GKN2 – BRICHOS domain-containing protein in Sus scrofa [A0A287BJQ9]

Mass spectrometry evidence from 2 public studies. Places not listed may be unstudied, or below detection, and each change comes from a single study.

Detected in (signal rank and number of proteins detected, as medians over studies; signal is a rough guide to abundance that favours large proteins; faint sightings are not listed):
stomach fundus [rank 45 of 2400 (1 study)]
stomach pylorus [rank 87 of 3000 (1 study)]
duodenum [rank 1900 of 3500 (1 study)]

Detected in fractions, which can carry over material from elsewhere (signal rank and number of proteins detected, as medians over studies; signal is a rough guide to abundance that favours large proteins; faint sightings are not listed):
gastric parietal cells, tubulovesicles [rank 320 of 2400 (1 study)]
gastric parietal cells, stimulation-associated vesicles [rank 470 of 2400 (1 study)]